**Mus musculus Abcf2 (ATP-binding cassette sub-family F member 2) (entries 1 to 201 of 403)**

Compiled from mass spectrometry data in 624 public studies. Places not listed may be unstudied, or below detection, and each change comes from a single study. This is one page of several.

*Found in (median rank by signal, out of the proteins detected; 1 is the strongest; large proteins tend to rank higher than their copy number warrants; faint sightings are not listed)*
- ML-1 cells | rank 200 of 7000 (1 study)
- KP-1 cells | rank 160 of 3600 (1 study)
- KPK cells | rank 170 of 3700 (1 study)
- B16-F10 cells | rank 280 of 7400 (1 study)
- B16 cells | rank 240 of 5600 (1 study)
- LLC cells | rank 330 of 5500 (1 study)
- pancreatic cancer organoids | rank 330 of 5100 (1 study)
- NSC-34 cells | rank 370 of 6300 (1 study)
- muscle satellite cells | rank 280 of 2700 (1 study)
- spermatogonia | rank 420 of 5900 (2 studies, 220 to 620)
- kidney medullary cells | rank 390 of 4200 (1 study)
- gastruloids | rank 430 of 5000 (1 study)
- Th2 cells | rank 520 of 7200 (2 studies, 180 to 860)
- head | rank 470 of 5800 (1 study)
- CLU177 cells | rank 400 of 4100 (1 study)
- embryo head | rank 550 of 7400 (1 study)
- activated splenocytes | rank 470 of 5000 (1 study)
- E0771 cells | rank 530 of 6000 (1 study)
- LM3 cells | rank 520 of 5800 (1 study)
- embryonic stem cells | rank 490 of 5000 (24 studies, middle half 360 to 670)
- lymph node T cells | rank 590 of 7000 (1 study)
- fibroblasts | rank 570 of 6400 (2 studies, 440 to 710)
- N9 microglia | rank 600 of 6300 (1 study)
- somites | rank 670 of 7500 (1 study)
- anterior presomitic mesoderm | rank 670 of 7500 (1 study)
- blood progenitor cells | rank 710 of 8300 (1 study)
- Ba/F3 cells | rank 550 of 4900 (3 studies, 450 to 650)
- spermatocytes | rank 680 of 7000 (1 study)
- CGR8 cells | rank 640 of 6000 (1 study)
- MutuDC cells | rank 680 of 6400 (1 study)
- posterior presomitic mesoderm | rank 740 of 7400 (1 study)
- retinal progenitor cells | rank 590 of 4700 (1 study)
- MEF cells | rank 620 of 5100 (1 study)
- Pfa1 cells | rank 560 of 4100 (1 study)
- BMA3.1A7 cells | rank 660 of 5500 (1 study)
- MH22a cells | rank 700 of 6300 (1 study)
- cardiac outflow tract | rank 700 of 6200 (1 study)
- lung adenocarcinoma cells | rank 670 of 5500 (1 study)
- hematopoietic progenitor cells | rank 730 of 6600 (1 study)
- cancer-associated fibroblasts | rank 680 of 5500 (1 study)
- activated B cells | rank 800 of 7800 (2 studies, 620 to 990)
- cytotoxic T cells | rank 760 of 6600 (5 studies, 540 to 1100)
- pluripotent stem cells | rank 790 of 7000 (1 study)
- neocortex | rank 690 of 5100 (1 study)
- NCU10K cells | rank 590 of 3600 (1 study)
- CD8+ T cells | rank 790 of 6500 (15 studies, middle half 590 to 1200)
- diaphragm | rank 770 of 6100 (1 study)
- C2C12 cells | rank 780 of 6100 (2 studies, 660 to 900)
- γδT17 cells | rank 790 of 6100 (1 study)
- mIMCD-3 cells | rank 720 of 5100 (2 studies, 690 to 750)
- tenocytes | rank 820 of 6200 (1 study)
- NIH-3T3 cells | rank 690 of 4300 (9 studies, middle half 580 to 930)
- MPC3 cells | rank 540 of 2500 (1 study)
- IMG microglial cells | rank 970 of 7700 (2 studies)
- mammary tumor cells | rank 580 of 2700 (1 study)
- small cell lung cancer cells | rank 850 of 5700 (1 study)
- leukemia stem cells | rank 910 of 6100 (2 studies, 840 to 990)
- neuroblastoma tumor | rank 1100 of 8200 (2 studies)
- Pfa1 embryonic fibroblasts | rank 520 of 1900 (1 study)
- reticulocytes | rank 540 of 2000 (1 study)
- activated T cells | rank 580 of 2300 (1 study)
- lung tumor-derived cells | rank 520 of 1800 (1 study)
- CT26 cells | rank 560 of 2100 (1 study)
- TtT/GF cells | rank 540 of 2000 (1 study)
- cortical astrocytes | rank 990 of 6500 (1 study)
- RAW264.7 cells (Mus musculus with Streptococcus suis) | rank 650 of 2800 (1 study)
- neural progenitor cells | rank 840 of 4600 (2 studies, 800 to 890)
- colon epithelium (Mus musculus with Citrobacter rodentium) | rank 990 of 6300 (1 study)
- colon (Mus musculus with Citrobacter rodentium) | rank 860 of 4700 (1 study)
- lineage-negative bone marrow cells | rank 790 of 4000 (1 study)
- bone marrow pro/pre-B cells | rank 820 of 4200 (1 study)
- embryonic fibroblasts | rank 920 of 5000 (25 studies, middle half 570 to 1100)
- thymus | rank 1200 of 7800 (3 studies, 710 to 1700)
- T-cell blasts | rank 840 of 4100 (1 study)
- activated CD4+ T cells | rank 900 of 4600 (2 studies, 750 to 1100)
- neural stem cells | rank 850 of 4000 (3 studies, 720 to 1700)
- RAW264.7 cells | rank 960 of 5100 (4 studies, 760 to 1300)
- bEnd.3 cells | rank 1000 of 5300 (2 studies, 840 to 1200)
- primary myoblasts | rank 970 of 5000 (2 studies, 840 to 1100)
- Neuro-2a cells | rank 990 of 5200 (4 studies, 260 to 1300)
- colon epithelial cells | rank 1000 of 5800 (4 studies, 530 to 2500)
- AML12 cells | rank 910 of 4100 (3 studies, 660 to 1200)
- preCFU-E bone marrow progenitors | rank 990 of 4400 (1 study)
- BV-2 cells | rank 1200 of 6000 (5 studies, 790 to 1600)
- Hoxb8 progenitor cells | rank 1000 of 4800 (1 study)
- pancreatic cancer cells | rank 1300 of 7100 (1 study)
- pericytes | rank 1100 of 5000 (1 study)
- immortalized macrophages | rank 900 of 3400 (2 studies, 650 to 1100)
- T cells | rank 1200 of 6100 (3 studies, 1100 to 1500)
- CD4+ T cells | rank 1300 of 7100 (7 studies, 680 to 1900)
- spinal cord neural stem cells | rank 1100 of 5400 (1 study)
- iKras PDAC cells | rank 1100 of 5100 (1 study)
- paw skin | rank 1300 of 6900 (2 studies, 1200 to 1500)
- immortalized bone marrow-derived macrophages | rank 1100 of 4800 (4 studies, 850 to 2000)
- tibialis anterior muscle | rank 790 of 2400 (2 studies, 710 to 860)
- thalamus | rank 1500 of 8800 (1 study)
- embryonic cerebral cortex | rank 1300 of 6200 (2 studies)
- AML cells | rank 1200 of 5600 (1 study)
- forebrain excitatory neurons | rank 1200 of 4700 (1 study)
- gastrocnemius muscle | rank 1000 of 3400 (5 studies, 760 to 1300)
- heart left ventricle | rank 1200 of 5000 (3 studies, 1100 to 1900)
- B cells | rank 1400 of 6800 (2 studies, 810 to 2000)
- quadriceps muscle | rank 970 of 3100 (3 studies, 750 to 1500)
- blastocyst | rank 1100 of 4300 (4 studies, 700 to 1300)
- muscle-tendon junction | rank 1000 of 3400 (1 study)
- pancreas | rank 1500 of 7000 (3 studies, 1000 to 1700)
- J774A.1 cells | rank 1400 of 5900 (1 study)
- naive CD4+ T cells | rank 1100 of 3800 (3 studies, 620 to 1500)
- natural killer cells | rank 1200 of 4600 (2 studies, 1100 to 1300)
- lung fibroblasts | rank 1500 of 7100 (1 study)
- bone marrow | rank 1400 of 6200 (3 studies, 1300 to 1900)
- 8-cell embryo | rank 1100 of 3900 (2 studies, 1100 to 1200)
- GT1-7 cells | rank 1100 of 3700 (1 study)
- spleen | rank 1500 of 6600 (11 studies, middle half 1200 to 1900)
- Hoxb8-FL cells | rank 960 of 2600 (1 study)
- skeletal muscle | rank 1100 of 3500 (14 studies, middle half 930 to 1400)
- midbrain | rank 1400 of 5100 (1 study)
- pre-B cells | rank 1100 of 3000 (2 studies, 410 to 1700)
- calvarial osteoblasts | rank 1400 of 4800 (1 study)
- dorsal root ganglion | rank 1700 of 7900 (3 studies, 790 to 1900)
- podocytes | rank 1400 of 5500 (2 studies, 1200 to 1700)
- hepatocytes | rank 1600 of 6600 (3 studies, 700 to 3600)
- round spermatids | rank 1500 of 6100 (2 studies, 1500 to 1600)
- glomeruli | rank 2000 of 9700 (1 study)
- preMegE bone marrow progenitors | rank 1300 of 4200 (1 study)
- lung tumor | rank 1400 of 5000 (2 studies, 1100 to 1700)
- extensor digitorum longus muscle | rank 1200 of 3400 (2 studies, 1100 to 1200)
- cortical neurons | rank 1500 of 5500 (7 studies, 910 to 3100)
- gastric epithelial cells | rank 1300 of 4400 (1 study)
- embryo | rank 1500 of 5400 (2 studies, 450 to 2600)
- jejunum | rank 1500 of 5400 (3 studies, 1500 to 2000)
- muscle | rank 1200 of 3500 (2 studies, 860 to 1600)
- intestinal organoids | rank 1400 of 4600 (3 studies, 1100 to 1900)
- spleen B cells | rank 1600 of 5900 (2 studies, 1400 to 1900)
- Th17 cells | rank 1500 of 4600 (2 studies, 940 to 2000)
- cortical projection neurons | rank 820 of 1400 (1 study)
- small intestine | rank 1700 of 6000 (2 studies, 1600 to 1800)
- Paneth cells (Mus musculus with Salmonella enterica) | rank 1500 of 4600 (1 study)
- bone marrow inflammatory monocytes | rank 1800 of 6700 (1 study)
- cortical neurons (Mus musculus with West Nile virus) | rank 1500 of 4800 (1 study)
- soleus muscle | rank 1600 of 4900 (4 studies, 1200 to 2200)
- Paneth cells | rank 1500 of 4600 (1 study)
- bone marrow-derived macrophages | rank 1500 of 4300 (10 studies, middle half 1100 to 1800)
- mast cells | rank 1800 of 6600 (1 study)
- alveolar type 2 cells | rank 1400 of 3700 (1 study)
- reprogrammed hepatocytes | rank 1400 of 3800 (1 study)
- brain endothelial cells | rank 1800 of 6400 (2 studies, 990 to 2700)
- morula | rank 1500 of 4300 (2 studies, 1100 to 2000)
- testis | rank 1700 of 5500 (8 studies, middle half 1600 to 2000)
- cardiomyocytes | rank 1800 of 5800 (2 studies, 1300 to 2400)
- granulosa cells | rank 1300 of 3200 (1 study)
- cultured microglia | rank 2000 of 7000 (1 study)
- osteoclasts | rank 1400 of 3400 (1 study)
- marginal zone B cells | rank 1700 of 4900 (1 study)
- splenic marginal zone B cells | rank 1700 of 4900 (1 study)
- olfactory bulb | rank 1800 of 5200 (2 studies, 1300 to 2200)
- kidney tubules | rank 1900 of 6100 (2 studies, 1800 to 2000)
- intestinal epithelial cells | rank 2100 of 7300 (1 study)
- lens | rank 1400 of 3100 (2 studies, 1200 to 1600)
- naive CD8+ T cells | rank 1700 of 4700 (2 studies, 1600 to 1800)
- stomach | rank 2200 of 7700 (3 studies, 2200 to 2600)
- macrophages | rank 1900 of 5500 (2 studies, 1600 to 2200)
- late 2-cell embryo | rank 1800 of 5200 (2 studies, 1800 to 1900)
- C2C12 myoblasts | rank 1000 of 1700 (1 study)
- lymph node fibroblastic reticular cells | rank 1300 of 2800 (1 study)
- C2C12 myotubes | rank 1500 of 3600 (3 studies, 1300 to 1600)
- bone marrow monocytes | rank 1700 of 4100 (1 study)
- monocytic MDSCs | rank 1100 of 1900 (1 study)
- Hepa 1-6 cells | rank 2100 of 6100 (2 studies, 1700 to 2400)
- Hoxb8-derived macrophages | rank 1900 of 5100 (2 studies, 1500 to 2300)
- striatum | rank 2100 of 6100 (6 studies, 1300 to 3100)
- spinal cord macrophages | rank 2400 of 8400 (1 study)
- bone marrow-derived dendritic cells (Mus musculus with Murine coronavirus) | rank 1300 of 2600 (1 study)
- intestinal crypts | rank 1600 of 3800 (2 studies, 1100 to 2200)
- ovary | rank 2300 of 6900 (2 studies, 1900 to 2600)
- cardiac endothelial cells | rank 1300 of 2100 (1 study)
- skin fibroblasts | rank 2000 of 5400 (1 study)
- lung | rank 2100 of 6000 (16 studies, middle half 1400 to 2400)
- back skin | rank 1600 of 3600 (1 study)
- prefrontal cortex | rank 2100 of 5600 (4 studies, 1600 to 2100)
- pulmonary artery smooth muscle cells | rank 1300 of 2200 (1 study)
- muscle stem cells | rank 2100 of 5900 (2 studies, 910 to 3300)
- brain | rank 2100 of 5800 (35 studies, middle half 1800 to 2500)
- preosteoclasts | rank 2100 of 5600 (1 study)
- cerebellum | rank 2100 of 5700 (8 studies, middle half 1700 to 2800)
- fetal liver HSPCs | rank 1700 of 3800 (1 study)
- intestine | rank 2500 of 7600 (3 studies, 1300 to 3700)
- Y1 cells | rank 1700 of 3400 (1 study)
- spinal cord | rank 2100 of 5300 (2 studies, 1800 to 2400)
- RIL-175 cells | rank 1300 of 1900 (1 study)
- Hoxb8-derived neutrophils | rank 1800 of 3900 (1 study)
- corpus callosum | rank 2100 of 5100 (2 studies, 1800 to 2400)
- cortical GFP-negative cells | rank 1800 of 3900 (2 studies, 1600 to 2100)
- forebrain | rank 2500 of 7600 (1 study)
- triceps brachii muscle | rank 1300 of 2000 (1 study)
- liver | rank 2100 of 5300 (64 studies, middle half 1800 to 2500)
- astrocytes | rank 2400 of 6400 (2 studies, 1600 to 3100)
- bone marrow-derived dendritic cells | rank 1600 of 2900 (2 studies, 1500 to 1700)
- neural retina | rank 2400 of 6200 (2 studies, 2300 to 2500)
- heart | rank 2000 of 4300 (20 studies, middle half 1800 to 2200)
- retina | rank 2300 of 5400 (6 studies, 1600 to 3000)